Polar metabolites in caecal contents of colonized germ-free mouse (Mus musculus)

These adult male C57BL/6J mice were born germ-free and, at weaning, moved to standard housing with used bedding from conventional mice, which let them acquire a gut microbiota. Caecal contents were collected from unstressed animals, which served as transported controls in a restraint stress study, and profiled by untargeted LC-MS. This fraction covers early-eluting polar compounds.

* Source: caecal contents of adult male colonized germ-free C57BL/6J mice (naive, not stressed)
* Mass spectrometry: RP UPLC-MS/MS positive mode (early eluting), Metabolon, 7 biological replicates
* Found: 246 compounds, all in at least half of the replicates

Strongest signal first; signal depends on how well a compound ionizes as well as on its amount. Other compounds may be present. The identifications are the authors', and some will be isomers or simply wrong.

rank	compound
1	Phenylalanine
2	Glutamic acid
3	Methionine
4	Isoleucine
5	Leucine
6	Proline
7	Arginine
8	Lysine
9	Alanine
10	5-Aminovaleric acid
11	Citrulline
12	Glutamine
13	Threonine
14	Tyrosine
15	Tryptophan
16	Hypoxanthine
17	Aspartic acid
18	Choline
19	Nicotinic acid
20	N,N,N-Trimethyl-5-aminovaleric acid
21	Serine
22	Urocanic acid
23	Asparagine
24	Imidazolepropionic acid
25	N,N-Dimethylvaline
26	Guanine
27	Creatine
28	Xanthine
29	N,N-Dimethylalanine
30	Pipecolic acid
31	Deoxycarnitine
32	Glycylvaline
33	N-Acetylglucosamine or N-Acetylgalactosamine
34	Carboxyethyl-GABA
35	Cytidine
36	Pantothenic acid
37	Glycine
38	Phosphate
39	Methionine sulfoxide
40	Betaine
41	Uracil
42	N-Methylproline
43	Glycylleucine
44	Taurine
45	Ornithine
46	Fructosyllysine
47	N-Acetylputrescine
48	Formiminoglutamic acid
49	Glycylisoleucine
50	Pyridoxine
51	Adenine
52	Phosphocholine
53	Valylglycine
54	1-Methyl-5-imidazoleacetic acid
55	Inosine
56	ADMA or SDMA
57	4-Guanidinobutanoic acid
58	N,N,N-Trimethyl-alanylproline betaine
59	N-Acetylglutamic acid
60	2'-Deoxycytidine
61	Pyridoxal
62	2-Oxoarginine (tentative)
63	N6,N6,N6-Trimethyllysine
64	Alanylleucine
65	Cytosine
66	7-Methylguanine
67	N6-Carboxyethyllysine
68	N-Carbamoylputrescine
69	N-Methyl-GABA
70	Tryptamine
71	beta-Alanine
72	Carnitine
73	dCMP
74	Phe-Gly
75	Glutamic acid gamma-methyl ester
76	Spermidine
77	N-Acetylneuraminic acid
78	Creatinine
79	trans-4-Hydroxyproline
80	N1,N8-Diacetylspermidine (tentative)
81	N,N-Dimethyl-5-aminovaleric acid
82	Lys-Leu
83	Valylleucine
84	N6-Carboxymethyllysine
85	Pyridoxamine
86	Hydroxymethylpyrimidine
87	Diaminopimelic acid
88	Stachydrine
89	CAR 2:0
90	N-Acetylhistidine
91	N-Acetylcadaverine
92	Valylglutamine
93	dAMP
94	N1-Acetylspermidine or N8-Acetylspermidine
95	Adenosine
96	N-alpha-Acetylornithine
97	gamma-Glutamyl-epsilon-lysine
98	N-Acetylglutamine
99	gamma-Glutamyllysine
100	N6-Formyllysine
101	1-Methyladenine
102	Prolylglycine
103	Leucylalanine
104	3-Aminoisobutyric acid
105	Glycerol 3-phosphate
106	2'-Deoxyadenosine
107	5-Methyl-2'-deoxycytidine
108	CMP
109	Trimethylamine N-oxide
110	Glycerophosphoglycerol
111	Thiamine
112	Butyrylputrescine or Isobutyrylputrescine
113	Cysteine
114	Glycerophosphoethanolamine
115	gamma-Glutamylvaline
116	Oxindole
117	N-Acetylarginine
118	Imidazoleacetic acid
119	Glycerophosphocholine
120	N6-Methyllysine
121	Anserine
122	N-Methylalanine
123	Leucylglutamine (tentative)
124	Chlormequat
125	Glutaminylleucine
126	Trigonelline
127	1-Methyl-4-imidazoleacetic acid
128	N-Acetylserine
129	N-Acetylproline
130	2-Piperidinone
131	2-Hydroxyglutaric acid
132	Riboflavin
133	Argininic acid (tentative)
134	Phe-Ala
135	gamma-Glutamylmethionine
136	Sarcosine
137	AMP
138	Nicotinamide
139	N1-Methyl-4-pyridone-3-carboxamide
140	N-Acetylhistamine
141	Sedoheptulose 7-phosphate
142	Dimethylglycine
143	Histidylalanine
144	Xanthurenic acid
145	gamma-Glutamylphenylalanine
146	Nicotinamide riboside
147	N-Acetylasparagine
148	Pyroglutamine (tentative)
149	N-Acetylmethionine sulfoxide
150	Threonylphenylalanine
151	N-Acetyl-1-methylhistidine (tentative)
152	Imidazolelactic acid
153	o-Tyrosine
154	N-Acetylisoputreanine
155	gamma-Glutamylalanine
156	dGMP
157	Dipicolinic acid
158	4-Acetamidobutanoic acid
159	3-Ureidoisobutyric acid
160	1-Pyrroline-5-carboxylic acid
161	Tryptophylglycine
162	gamma-Glutamylthreonine
163	N6-Methyladenosine
164	Homocitrulline
165	gamma-Glutamyltyrosine
166	Mevalonolactone
167	UMP
168	Thiamine monophosphate
169	3-Ureidopropionic acid
170	Putrescine
171	Guanidoacetic acid
172	Anthranilic acid
173	3-Amino-2-piperidone
174	Picolinic acid
175	Cysteinylglycine
176	Methylphosphate
177	CAR 4:0;OH
178	Cystine
179	N-Carboxymethylalanine
180	Pantetheine
181	N1,N12-Diacetylspermine
182	N-Acetylcitrulline
183	gamma-Glutamylglutamine
184	1-Methylguanosine
185	N-Monomethylarginine
186	N-Carbamoylalanine
187	Nicotinic acid riboside
188	Serotonin
189	Thioproline
190	Tyramine
191	Cysteic acid
192	gamma-Glutamylglycine
193	Piperidine
194	Argininosuccinic acid
195	4-Methyl-5-thiazoleethanol
196	N-Methylhydroxyproline (tentative)
197	Kynurenine
198	Succinylcarnitine
199	gamma-Glutamylserine
200	1-Methylhypoxanthine
201	5-Hydroxylysine
202	2'-O-Methylcytidine
203	Glycerophosphoinositol (tentative)
204	Quinolinic acid
205	Phenethylamine
206	Dimethylethanolamine
207	S-Methylcysteine
208	N2-Acetyl-N6-methyllysine
209	N-Acetyl-3-methylhistidine (tentative)
210	Histamine
211	gamma-Glutamylhistidine
212	CAR 3:0;DC
213	Nicotianamine
214	Hercynine (tentative)
215	1-Methylhistamine
216	Diacetylchitobiose
217	Homostachydrine (tentative)
218	Spermine
219	1-Methyladenosine
220	5-Hydroxyindoleacetic acid
221	Cystathionine
222	Agmatine
223	gamma-Glutamylcitrulline (tentative)
224	gamma-Glutamylglutamic acid
225	CAR 3:0
226	N-Acetylcysteine
227	Cysteinesulfinic acid
228	2-Aminoheptanoic acid
229	Ergothioneine
230	Glycerophosphoserine (tentative)
231	1-Ribosylimidazoleacetic acid (tentative)
232	Biotin
233	N-Acetylglucosaminylasparagine
234	5-Methylcytidine
235	beta-Guanidinopropionic acid
236	Hypotaurine
237	Pro-Hyp-Pro
238	CAR 6:0;DC
239	Pterin
240	Dihydrobiopterin
241	CAR 5:0
242	N-Glycolylneuraminic acid
243	gamma-Glutamyltryptophan
244	2'-Deoxyadenosine 3'-monophosphate
245	Methionine sulfone
246	N1-Methyl-2-pyridone-5-carboxamide

Free amino acids dominate the top of the list, as in conventional mice. Microbial products such as 5-aminovaleric acid, N,N,N-trimethyl-5-aminovaleric acid and imidazolepropionic acid are again prominent, showing that colonization took hold.